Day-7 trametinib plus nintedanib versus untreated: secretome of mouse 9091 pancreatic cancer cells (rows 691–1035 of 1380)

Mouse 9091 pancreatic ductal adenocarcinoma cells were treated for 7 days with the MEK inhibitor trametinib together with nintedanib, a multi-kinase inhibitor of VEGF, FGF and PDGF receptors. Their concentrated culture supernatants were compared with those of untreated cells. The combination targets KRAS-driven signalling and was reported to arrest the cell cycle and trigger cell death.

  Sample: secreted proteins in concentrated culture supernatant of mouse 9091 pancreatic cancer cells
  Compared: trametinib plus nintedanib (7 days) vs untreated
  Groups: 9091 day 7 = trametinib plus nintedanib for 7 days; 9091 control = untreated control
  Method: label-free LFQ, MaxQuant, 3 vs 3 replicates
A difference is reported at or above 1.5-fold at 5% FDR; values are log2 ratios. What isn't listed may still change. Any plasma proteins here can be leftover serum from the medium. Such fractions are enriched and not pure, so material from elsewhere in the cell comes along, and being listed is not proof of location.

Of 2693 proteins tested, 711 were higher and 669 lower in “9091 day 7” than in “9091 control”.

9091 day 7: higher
Pml (Protein PML): +1.3, 3/3 agree; Taldo1 (Transaldolase): +1.3, 3/3 agree; Pck2 (Phosphoenolpyruvate carboxykinase [GTP], mitochondrial): +1.3, 3/3 agree; Stx8 (Syntaxin-8): +1.3, 3/3 agree; Cbx3 (Chromobox protein homolog 3): +1.3, 3/3 agree; Aldh7a1 (Alpha-aminoadipic semialdehyde dehydrogenase): +1.3, 3/3 agree; Acbd3 (Golgi resident protein GCP60): +1.3, 3/3 agree; Eny2 (Transcription and mRNA export factor ENY2): +1.3, 3/3 agree; Echdc1 (Ethylmalonyl-CoA decarboxylase): +1.3, 3/3 agree; Ethe1 (Persulfide dioxygenase ETHE1, mitochondrial): +1.3, 3/3 agree; Mat2a (S-adenosylmethionine synthase isoform type-2): +1.3, 3/3 agree; Col1a1 (Collagen alpha-1(I) chain): +1.3, 3/3 agree; Rnf13 (E3 ubiquitin-protein ligase RNF13): +1.3, 3/3 agree; Ddx5 (Probable ATP-dependent RNA helicase DDX5): +1.3, 3/3 agree; Dclk1 (Serine/threonine-protein kinase DCLK1): +1.3, 3/3 agree; Sae1 (SUMO-activating enzyme subunit 1): +1.3, 3/3 agree; Atp6v1g1 (V-type proton ATPase subunit G 1): +1.3, 3/3 agree; Cdk4 (Cyclin-dependent kinase 4): +1.3, 3/3 agree; Pcdh19 (Protocadherin-19): +1.3, 3/3 agree; Hnrnpl (Heterogeneous nuclear ribonucleoprotein L): +1.3, 3/3 agree; Atp5if1 (ATPase inhibitor, mitochondrial): +1.3, 3/3 agree; Sf3b1 (Splicing factor 3B subunit 1): +1.3, 3/3 agree; Msrb3 (Methionine-R-sulfoxide reductase B3, mitochondrial): +1.3, 3/3 agree; Vwa5a (von Willebrand factor A domain-containing protein 5A): +1.3, 3/3 agree; Ubl5 (Ubiquitin-like protein 5): +1.3, 3/3 agree; Mmp14 (Matrix metalloproteinase-14): +1.3, 3/3 agree; Ctps2 (CTP synthase 2): +1.3, 3/3 agree; Dld (Dihydrolipoyl dehydrogenase, mitochondrial): +1.3, 3/3 agree; Cstf1 (Cleavage stimulation factor subunit 1): +1.3, 3/3 agree.
Gm2a (Ganglioside GM2 activator): +1.3, 3/3 agree; Cndp2 (Cytosolic non-specific dipeptidase): +1.3, 3/3 agree; Cdh2 (Cadherin-2): +1.3, 3/3 agree; Dnajb4 (DnaJ homolog subfamily B member 4): +1.3, 3/3 agree; Anxa4 (Annexin A4): +1.3, 3/3 agree; Cxcl12 (Stromal cell-derived factor 1): +1.2, 3/3 agree; Efna5 (Ephrin-A5): +1.2, 3/3 agree; Sf3b2 (Splicing factor 3B subunit 2): +1.2, 3/3 agree; Tgm2 (Protein-glutamine gamma-glutamyltransferase 2): +1.2, 3/3 agree; Dstn (Destrin): +1.2, 3/3 agree; Ptprm (Receptor-type tyrosine-protein phosphatase mu): +1.2, 3/3 agree; Uso1 (General vesicular transport factor p115): +1.2, 3/3 agree; Pygb (Glycogen phosphorylase, brain form): +1.2, 3/3 agree; Smc3 (Structural maintenance of chromosomes protein 3): +1.2, 3/3 agree; Nrp1 (Neuropilin-1): +1.2, 3/3 agree; Scrn2 (Secernin-2): +1.2, 3/3 agree; Gcat (2-amino-3-ketobutyrate coenzyme A ligase, mitochondrial): +1.2, 3/3 agree; Cnpy2 (Protein canopy homolog 2): +1.2, 3/3 agree; Sfpq (Splicing factor, proline- and glutamine-rich): +1.2, 3/3 agree; Aldh1a7 (Aldehyde dehydrogenase, cytosolic 1): +1.2, 3/3 agree; Snrpa1 (U2 small nuclear ribonucleoprotein A'): +1.2, 3/3 agree; Grhpr (Glyoxylate reductase/hydroxypyruvate reductase): +1.2, 3/3 agree; Oxct1 (Succinyl-CoA:3-ketoacid coenzyme A transferase 1, mitochondrial): +1.2, 3/3 agree; Setd7 (Histone-lysine N-methyltransferase SETD7): +1.2, 3/3 agree; Eri3 (ERI1 exoribonuclease 3): +1.2, 3/3 agree; Cadm2 (Cell adhesion molecule 2): +1.2, 3/3 agree; Usp7 (Ubiquitin carboxyl-terminal hydrolase 7): +1.2, 3/3 agree; Btf3l4 (Transcription factor BTF3 homolog 4): +1.2, 3/3 agree; Slc44a1 (Choline transporter-like protein 1): +1.2, 3/3 agree.
Glrx (Glutaredoxin-1): +1.2, 3/3 agree; Cope (Coatomer subunit epsilon): +1.2, 3/3 agree; Glo1 (Lactoylglutathione lyase): +1.2, 3/3 agree; Fah (Fumarylacetoacetase): +1.2, 3/3 agree; Fth1 (Ferritin heavy chain): +1.2, 3/3 agree; Tpr (Nucleoprotein TPR): +1.2, 3/3 agree; Plod2 (Procollagen-lysine,2-oxoglutarate 5-dioxygenase 2): +1.2, 3/3 agree; Snx9 (Sorting nexin-9): +1.2, 3/3 agree; Paip1 (Polyadenylate-binding protein-interacting protein 1): +1.2, 3/3 agree; Lmo7 (LIM domain only 7): +1.2, 3/3 agree; Arl3 (ADP-ribosylation factor-like protein 3): +1.2, 3/3 agree; Arglu1 (Arginine and glutamate-rich protein 1): +1.1, 3/3 agree; Pebp1 (Phosphatidylethanolamine-binding protein 1): +1.1, 3/3 agree; Eci1 (Enoyl-CoA delta isomerase 1, mitochondrial): +1.1, 3/3 agree; Ptbp1 (Polypyrimidine tract-binding protein 1): +1.1, 3/3 agree; Tmpo (Lamina-associated polypeptide 2, isoforms alpha/zeta): +1.1, 3/3 agree; Zfr (Zinc finger RNA-binding protein): +1.1, 3/3 agree; Akr7a2 (Aflatoxin B1 aldehyde reductase member 2): +1.1, 3/3 agree; Atox1 (Copper transport protein ATOX1): +1.1, 3/3 agree; Ccdc93 (Coiled-coil domain-containing protein 93): +1.1, 3/3 agree; Nipsnap3b (Protein NipSnap homolog 3B): +1.1, 3/3 agree; Gnpda2 (Glucosamine-6-phosphate deaminase 2): +1.1, 3/3 agree; Amdhd2 (N-acetylglucosamine-6-phosphate deacetylase): +1.1, 3/3 agree; Sart3 (Spliceosome associated factor 3, U4/U6 recycling protein): +1.1, 3/3 agree; Hadh (Hydroxyacyl-coenzyme A dehydrogenase, mitochondrial): +1.1, 3/3 agree; Nudt4/Nudt11/Nudt10 (Diphosphoinositol polyphosphate phosphohydrolase 2): +1.1, 3/3 agree; Aox1 (Aldehyde oxidase 1): +1.1, 3/3 agree; Cbx5 (Chromobox protein homolog 5): +1.1, 3/3 agree; Nek9 (Serine/threonine-protein kinase Nek9): +1.1, 3/3 agree.
Efnb2 (Ephrin-B2): +1.1, 3/3 agree; Add3 (Gamma-adducin): +1.1, 3/3 agree; Alyref (THO complex subunit 4): +1.1, 3/3 agree; Supt16h (FACT complex subunit SPT16): +1.1, 3/3 agree; Ggact (Gamma-glutamylaminecyclotransferase): +1.1, 3/3 agree; Sarnp (SAP domain-containing ribonucleoprotein): +1.1, 3/3 agree; Ufm1 (Ubiquitin-fold modifier 1): +1.1, 3/3 agree; Dbn1 (Drebrin): +1.1, 3/3 agree; Scly (Selenocysteine lyase): +1.1, 3/3 agree; Fcgrt (IgG receptor FcRn large subunit p51): +1.1, 3/3 agree; Anxa7 (Annexin A7): +1.1, 3/3 agree; Eva1c (Protein eva-1 homolog C): +1.1, 3/3 agree; Hgfac (Hepatocyte growth factor activator serine protease): +1.1, 3/3 agree; Adprs (ADP-ribosylhydrolase ARH3): +1.1, 3/3 agree; Trir (Telomerase RNA component interacting RNase): +1.1, 2/2 agree; Nbl1 (Neuroblastoma suppressor of tumorigenicity 1): +1.1, 3/3 agree; Snrpd1 (Small nuclear ribonucleoprotein Sm D1): +1.1, 3/3 agree; Svil (Supervillin): +1.1, 3/3 agree; Fgfr1 (Fibroblast growth factor receptor 1): +1.1, 3/3 agree; Cep170 (Centrosomal protein of 170 kDa): +1.1, 3/3 agree; Hdhd2 (Haloacid dehalogenase-like hydrolase domain-containing protein 2): +1.1, 3/3 agree; Supt5h (Transcription elongation factor SPT5): +1.1, 3/3 agree; Rbmxl1 (RNA binding motif protein, X-linked-like-1): +1.1, 3/3 agree; Matn2 (Matrilin-2): +1.1, 3/3 agree; Maged1 (Melanoma-associated antigen D1): +1.1, 3/3 agree; Gsn (Gelsolin): +1.1, 3/3 agree; Gdi1 (Rab GDP dissociation inhibitor alpha): +1.0, 3/3 agree; Gpx1 (Glutathione peroxidase 1): +1.0, 2/2 agree; Gmppa (Mannose-1-phosphate guanylyltransferase regulatory subunit alpha): +1.0, 3/3 agree.
Oxr1 (Oxidation resistance protein 1): +1.0, 3/3 agree; Tom1 (Target of Myb1 membrane trafficking protein): +1.0, 3/3 agree; Akr1a1 (Aldo-keto reductase family 1 member A1): +1.0, 3/3 agree; Poglut3 (Protein O-glucosyltransferase 3): +1.0, 3/3 agree; Atrn (Attractin): +1.0, 3/3 agree; Anxa6 (Annexin A6): +1.0, 3/3 agree; Thop1 (Thimet oligopeptidase): +1.0, 3/3 agree; Npepps (Puromycin-sensitive aminopeptidase): +1.0, 3/3 agree; Snrpe (Small nuclear ribonucleoprotein E): +1.0, 3/3 agree; Me1 (NADP-dependent malic enzyme): +1.0, 3/3 agree; Srsf5 (Serine/arginine-rich splicing factor 5): +1.0, 3/3 agree; Guk1 (Guanylate kinase): +1.0, 3/3 agree; Galk1 (Galactokinase): +1.0, 3/3 agree; Nit2 (Omega-amidase NIT2): +1.0, 3/3 agree; Cnpy4 (Protein canopy homolog 4): +1.0, 3/3 agree; Ddx1 (ATP-dependent RNA helicase DDX1): +1.0, 3/3 agree; Pggt1b (Geranylgeranyl transferase type-1 subunit beta): +1.0, 3/3 agree; Nagk (N-acetyl-D-glucosamine kinase): +1.0, 3/3 agree; Plin3 (Perilipin-3): +1.0, 3/3 agree; Snrpa (U1 small nuclear ribonucleoprotein A): +1.0, 3/3 agree; Lpp (Lipoma-preferred partner homolog): +1.0, 3/3 agree; Hs1bp3 (HCLS1-binding protein 3): +1.0, 3/3 agree; Loxl2 (Lysyl oxidase homolog 2): +1.0, 3/3 agree; Gale (UDP-glucose 4-epimerase): +1.0, 3/3 agree; Ndrg1 (Protein NDRG1): +1.0, 3/3 agree; Gba1 (Lysosomal acid glucosylceramidase): +1.0, 3/3 agree; Mpi (Mannose-6-phosphate isomerase): +1.0, 3/3 agree; Serpinb8 (Serpin B8): +1.0, 3/3 agree; Copb2 (Coatomer subunit beta'): +1.0, 3/3 agree.
Sltm (SAFB-like transcription modulator): +1.0, 3/3 agree; Dcaf8 (DDB1- and CUL4-associated factor 8): +1.0, 3/3 agree; Set (Protein SET): +1.0, 3/3 agree; Lta4h (Leukotriene A-4 hydrolase): +1.0, 3/3 agree; Dnajc8 (DnaJ homolog subfamily C member 8): +1.0, 3/3 agree; Sh3bgrl3 (SH3 domain-binding glutamic acid-rich-like protein 3): +1.0, 3/3 agree; Ddi2 (Protein DDI1 homolog 2): +1.0, 3/3 agree; Parva (Alpha-parvin): +1.0, 3/3 agree; Ifi211/Ifi205a (Interferon-activable protein 211): +1.0, 3/3 agree; Itsn1 (Intersectin-1): +1.0, 3/3 agree; Nae1 (NEDD8-activating enzyme E1 regulatory subunit): +0.9, 3/3 agree; Naxd (ATP-dependent (S)-NAD(P)H-hydrate dehydratase): +0.9, 3/3 agree; Hmgn2 (Non-histone chromosomal protein HMG-17): +0.9, 3/3 agree; Snrpg (Small nuclear ribonucleoprotein G): +0.9, 3/3 agree; Serf2/Serf1 (Small EDRK-rich factor 2): +0.9, 3/3 agree; Acot2 (Acyl-coenzyme A thioesterase 2, mitochondrial): +0.9, 3/3 agree; Sh3bgrl (Adapter Sh3bgrl): +0.9, 3/3 agree; Prpf19 (Pre-mRNA-processing factor 19): +0.9, 3/3 agree; Nt5c (5'(3')-deoxyribonucleotidase, cytosolic type): +0.9, 3/3 agree; Atp6v1a (V-type proton ATPase catalytic subunit A): +0.9, 3/3 agree; Aco2 (Aconitate hydratase, mitochondrial): +0.9, 3/3 agree; Tbc1d10b (TBC1 domain family member 10B): +0.9, 3/3 agree; Nit1 (Deaminated glutathione amidase): +0.9, 3/3 agree; Asl (Argininosuccinate lyase): +0.9, 3/3 agree; Snrnp200 (U5 small nuclear ribonucleoprotein 200 kDa helicase): +0.9, 3/3 agree; St3gal5 (Lactosylceramide alpha-2,3-sialyltransferase): +0.9, 3/3 agree; Atp6v1e1 (V-type proton ATPase subunit E 1): +0.9, 3/3 agree; Myg1 (MYG1 exonuclease): +0.9, 3/3 agree.

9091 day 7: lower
Ipo4 (Importin-4): -1.2, 3/3 agree; Gatm (Glycine amidinotransferase, mitochondrial): -1.2, 2/2 agree; Dnajc3 (DnaJ homolog subfamily C member 3): -1.2, 3/3 agree; B4galt1 (Beta-1,4-galactosyltransferase 1): -1.2, 3/3 agree; Myh14 (Myosin-14): -1.2, 3/3 agree; Rps5 (Small ribosomal subunit protein uS7): -1.2, 3/3 agree; Fxr1 (RNA-binding protein FXR1): -1.2, 3/3 agree; Ccl9 (C-C motif chemokine 9): -1.2, 3/3 agree; Tab1 (TGF-beta-activated kinase 1 and MAP3K7-binding protein 1): -1.2, 3/3 agree; Glce (D-glucuronyl C5-epimerase): -1.2, 2/2 agree; Hsph1 (Heat shock protein 105 kDa): -1.2, 3/3 agree; Cd47 (Leukocyte surface antigen CD47): -1.2, 3/3 agree; Sh3glb1 (Endophilin-B1): -1.2, 3/3 agree; Crlf3 (Cytokine receptor-like factor 3): -1.2, 3/3 agree.
Itga3 (Integrin alpha-3): -1.2, 3/3 agree; Rps15 (Small ribosomal subunit protein uS19): -1.2, 3/3 agree; Pa2g4 (Proliferation-associated protein 2G4): -1.2, 3/3 agree; Tmsb10 (Thymosin beta-10): -1.2, 3/3 agree; Acot7 (Cytosolic acyl coenzyme A thioester hydrolase): -1.2, 3/3 agree; Ipo9 (Importin-9): -1.2, 3/3 agree; Cachd1 (VWFA and cache domain-containing protein 1): -1.2, 3/3 agree; Cox17 (Cytochrome c oxidase copper chaperone): -1.1, 3/3 agree; Msln (Mesothelin): -1.1, 3/3 agree; Serpinf1 (Pigment epithelium-derived factor): -1.1, 3/3 agree; Manea (Glycoprotein endo-alpha-1,2-mannosidase): -1.1, 3/3 agree; Diaph1 (Protein diaphanous homolog 1): -1.1, 3/3 agree; Mlkl (Mixed lineage kinase domain-like protein): -1.1, 2/2 agree; B3GNT2 (N-acetyllactosaminide beta-1,3-N-acetylglucosaminyltransferase 2): -1.1, 3/3 agree.
Ybx1 (Y-box-binding protein 1): -1.1, 3/3 agree; Mpp1 (55 kDa erythrocyte membrane protein): -1.1, 3/3 agree; Son (Protein SON): -1.1, 3/3 agree; Ipo5 (Importin-5): -1.1, 3/3 agree; Vcan (Versican core protein): -1.1, 3/3 agree; Clic1 (Chloride intracellular channel protein 1): -1.1, 3/3 agree; Itga6 (Integrin alpha-6): -1.1, 3/3 agree; Dnph1 (5-hydroxymethyl-dUMP N-hydrolase): -1.1, 3/3 agree; Nasp (Nuclear autoantigenic sperm protein): -1.1, 3/3 agree; Glb1 (Beta-galactosidase): -1.1, 3/3 agree; Cttnbp2nl (CTTNBP2 N-terminal-like protein): -1.1, 2/2 agree; Coro1c (Coronin-1C): -1.1, 3/3 agree; Ezr (Ezrin): -1.1, 3/3 agree; Vcam1 (Vascular cell adhesion protein 1): -1.1, 3/3 agree.
Tuba4a (Tubulin alpha-4A chain): -1.1, 3/3 agree; Naglu (Alpha-N-acetylglucosaminidase): -1.1, 3/3 agree; Ltbp2 (Latent-transforming growth factor beta-binding protein 2): -1.1, 3/3 agree; Kpna4 (Importin subunit alpha-3): -1.1, 3/3 agree; Nap1l1 (Nucleosome assembly protein 1-like 1): -1.1, 3/3 agree; Ipo7 (Importin-7): -1.1, 3/3 agree; Nr1h3 (Oxysterols receptor LXR-alpha): -1.1, 3/3 agree; Atp2b1 (Plasma membrane calcium-transporting ATPase 1): -1.1, 3/3 agree; Cul5 (Cullin-5): -1.1, 3/3 agree; Klc4 (Kinesin light chain 4): -1.1, 3/3 agree; Eif5 (Eukaryotic translation initiation factor 5): -1.1, 3/3 agree; Rps16 (Small ribosomal subunit protein uS9): -1.1, 3/3 agree; B3galt6 (Beta-1,3-galactosyltransferase 6): -1.1, 3/3 agree; Casp3 (Caspase-3): -1.1, 3/3 agree.
Wnk1 (Serine/threonine-protein kinase WNK1): -1.0, 3/3 agree; Impdh2 (Inosine-5'-monophosphate dehydrogenase 2): -1.0, 3/3 agree; Ehbp1l1 (EH domain-binding protein 1-like protein 1): -1.0, 2/2 agree; Cdc37 (Hsp90 co-chaperone Cdc37): -1.0, 3/3 agree; Huwe1 (E3 ubiquitin-protein ligase HUWE1): -1.0, 3/3 agree; Snx7 (Sorting nexin-7): -1.0, 3/3 agree; Dctpp1 (dCTP pyrophosphatase 1): -1.0, 3/3 agree; Unc5b (Netrin receptor UNC5B): -1.0, 3/3 agree; Gart (Trifunctional purine biosynthetic protein adenosine-3): -1.0, 3/3 agree; Ubr4 (E3 ubiquitin-protein ligase UBR4): -1.0, 3/3 agree; Fau (Ubiquitin-like FUBI-ribosomal protein eS30 fusion protein): -1.0, 3/3 agree; Golim4 (Golgi integral membrane protein 4): -1.0, 3/3 agree; Ppt1 (Palmitoyl-protein thioesterase 1): -1.0, 3/3 agree; Kpna6 (Importin subunit alpha-7): -1.0, 3/3 agree.
Pcolce (Procollagen C-endopeptidase enhancer 1): -1.0, 3/3 agree; Il4r (Interleukin-4 receptor subunit alpha): -1.0, 3/3 agree; Ggh (Gamma-glutamyl hydrolase): -1.0, 3/3 agree; Pomgnt1 (Protein O-linked-mannose beta-1,2-N-acetylglucosaminyltransferase 1): -1.0, 3/3 agree; Gfpt1 (Glutamine--fructose-6-phosphate aminotransferase [isomerizing] 1): -1.0, 3/3 agree; Galnt2 (Polypeptide N-acetylgalactosaminyltransferase 2): -1.0, 3/3 agree; Larp4 (La-related protein 4): -1.0, 2/2 agree; Pvr (Poliovirus receptor): -1.0, 3/3 agree; Aamp (Angio-associated migratory cell protein): -1.0, 3/3 agree; Rpl18a (Large ribosomal subunit protein eL20): -1.0, 3/3 agree; Arhgap1 (Rho GTPase-activating protein 1): -1.0, 3/3 agree; Plcb3 (1-phosphatidylinositol 4,5-bisphosphate phosphodiesterase beta-3): -1.0, 3/3 agree; Dnase2 (Deoxyribonuclease-2-alpha): -1.0, 3/3 agree; Hmbs (Porphobilinogen deaminase): -1.0, 2/2 agree.
Lbr (Delta(14)-sterol reductase LBR): -1.0, 3/3 agree; Rpl27 (Large ribosomal subunit protein eL27): -1.0, 3/3 agree; Cant1 (Soluble calcium-activated nucleotidase 1): -1.0, 3/3 agree; Arhgef1 (Rho guanine nucleotide exchange factor 1): -1.0, 3/3 agree; Pdgfc (Platelet-derived growth factor C): -1.0, 3/3 agree; Timp2 (Metalloproteinase inhibitor 2): -1.0, 3/3 agree; Rpl10a (Large ribosomal subunit protein uL1): -1.0, 3/3 agree; Rps3a (Small ribosomal subunit protein eS1): -1.0, 3/3 agree; Cobll1 (Cordon-bleu protein-like 1): -1.0, 3/3 agree; Klc1 (Kinesin light chain 1): -1.0, 3/3 agree; Flnb (Filamin-B): -1.0, 3/3 agree; Fdps (Farnesyl pyrophosphate synthase): -1.0, 3/3 agree; Pdcl3 (Phosducin-like protein 3): -1.0, 3/3 agree; Bgn (Biglycan): -1.0, 3/3 agree.
Gja1 (Gap junction alpha-1 protein): -1.0, 2/2 agree; Rbbp6 (E3 ubiquitin-protein ligase RBBP6): -1.0, 3/3 agree; Celsr2 (Cadherin EGF LAG seven-pass G-type receptor 2): -1.0, 3/3 agree; Clstn1 (Calsyntenin-1): -1.0, 3/3 agree; Rpl18 (Large ribosomal subunit protein eL18): -1.0, 3/3 agree; Npc2 (NPC intracellular cholesterol transporter 2): -1.0, 3/3 agree; Bst2 (Bone marrow stromal antigen 2): -1.0, 3/3 agree; Aars1 (Alanine--tRNA ligase, cytoplasmic): -1.0, 3/3 agree; Jmjd7 (Bifunctional peptidase and (3S)-lysyl hydroxylase Jmjd7): -1.0, 3/3 agree; Eps8l2 (Epidermal growth factor receptor kinase substrate 8-like protein 2): -1.0, 3/3 agree; Slc16a1 (Monocarboxylate transporter 1): -1.0, 2/2 agree; Pxdn (Peroxidasin homolog): -1.0, 3/3 agree; Rbpj (Recombining binding protein suppressor of hairless): -1.0, 2/2 agree; Lipa (Lysosomal acid lipase/cholesteryl ester hydrolase): -1.0, 3/3 agree.
Bicd2 (Protein bicaudal D homolog 2): -1.0, 3/3 agree; Rpl17 (Large ribosomal subunit protein uL22): -0.9, 3/3 agree; Etf1 (Eukaryotic peptide chain release factor subunit 1): -0.9, 3/3 agree; Adgrg6 (Adhesion G-protein coupled receptor G6): -0.9, 3/3 agree; Abce1 (ATP-binding cassette sub-family E member 1): -0.9, 3/3 agree; Nmt2 (Glycylpeptide N-tetradecanoyltransferase 2): -0.9, 3/3 agree; Rps2 (Small ribosomal subunit protein uS5): -0.9, 3/3 agree; Eif4a1 (Eukaryotic initiation factor 4A-I): -0.9, 3/3 agree; Stmn1 (Stathmin): -0.9, 3/3 agree; Artn (Artemin): -0.9, 2/2 agree; Gar1 (H/ACA ribonucleoprotein complex subunit 1): -0.9, 3/3 agree; Ankh (Mineralization regulator ANKH): -0.9, 3/3 agree; Htra2 (Serine protease HTRA2, mitochondrial): -0.9, 3/3 agree; Ythdf2 (YTH domain-containing family protein 2): -0.9, 3/3 agree.
Dock7 (Dedicator of cytokinesis protein 7): -0.9, 3/3 agree; Rpl36a (Large ribosomal subunit protein eL42): -0.9, 3/3 agree; Tnpo1 (Transportin-1): -0.9, 3/3 agree; Pls3 (Plastin-3): -0.9, 3/3 agree; Nckap1 (Nck-associated protein 1): -0.9, 3/3 agree; Nt5c3a (Cytosolic 5'-nucleotidase 3A): -0.9, 3/3 agree; Q3UST5 (UPF0764 protein C16orf89 homolog): -0.9, 3/3 agree; Map4k4 (Mitogen-activated protein kinase kinase kinase kinase 4): -0.9, 2/2 agree; Ppp6r3 (Serine/threonine-protein phosphatase 6 regulatory subunit 3): -0.9, 3/3 agree; Ppp4r1 (Serine/threonine-protein phosphatase 4 regulatory subunit 1): -0.9, 3/3 agree; Bid (BH3-interacting domain death agonist): -0.9, 3/3 agree; Pabpc1 (Polyadenylate-binding protein 1): -0.9, 3/3 agree; Rpl28 (Large ribosomal subunit protein eL28): -0.9, 3/3 agree; Gnptg (N-acetylglucosamine-1-phosphotransferase subunit gamma): -0.9, 3/3 agree.
Colgalt1 (Procollagen galactosyltransferase 1): -0.9, 3/3 agree; Adprh (ADP-ribosylhydrolase ARH1): -0.9, 3/3 agree; Slit2 (Slit homolog 2 protein): -0.9, 3/3 agree; Paics (Bifunctional phosphoribosylaminoimidazole carboxylase/phosphoribosylaminoimidazole succinocarboxamide synthetase): -0.9, 3/3 agree; Npnt (Nephronectin): -0.9, 3/3 agree; Rps6 (Small ribosomal subunit protein eS6): -0.9, 3/3 agree; Epdr1 (Mammalian ependymin-related protein 1): -0.9, 3/3 agree; Ddx21 (Nucleolar RNA helicase 2): -0.9, 2/2 agree; Lamb1 (Laminin subunit beta-1): -0.9, 3/3 agree; Arl6ip5 (PRA1 family protein 3): -0.9, 3/3 agree; Eef2 (Elongation factor 2): -0.9, 3/3 agree; Rps24 (Small ribosomal subunit protein eS24): -0.9, 3/3 agree; Tpp2 (Tripeptidyl-peptidase 2): -0.9, 3/3 agree; Bmp1 (Bone morphogenetic protein 1): -0.9, 3/3 agree.
Dtnb (Dystrobrevin beta): -0.9, 2/2 agree; Nbea (Neurobeachin): -0.9, 3/3 agree; Rpl30 (Large ribosomal subunit protein eL30): -0.9, 3/3 agree; Rpl4 (Large ribosomal subunit protein uL4): -0.8, 3/3 agree; Rps3 (Small ribosomal subunit protein uS3): -0.8, 3/3 agree; Ptma (Prothymosin alpha): -0.8, 3/3 agree; Nedd4 (E3 ubiquitin-protein ligase NEDD4): -0.8, 3/3 agree; Tgoln1/Tgoln2 (Trans-Golgi network integral membrane protein 1): -0.8, 3/3 agree; Srm (Spermidine synthase): -0.8, 3/3 agree; Mgp (Matrix Gla protein): -0.8, 3/3 agree; Cgnl1 (Cingulin-like protein 1): -0.8, 3/3 agree; Tpd52 (Tumor protein D52): -0.8, 3/3 agree; Sfrp1 (Secreted frizzled-related protein 1): -0.8, 3/3 agree; Zpr1 (Zinc finger protein ZPR1): -0.8, 3/3 agree.
Syne2 (Nesprin-2): -0.8, 3/3 agree; P4ha1 (Prolyl 4-hydroxylase subunit alpha-1): -0.8, 3/3 agree; Ganab (Neutral alpha-glucosidase AB): -0.8, 3/3 agree; Rpsa (Small ribosomal subunit protein uS2): -0.8, 3/3 agree.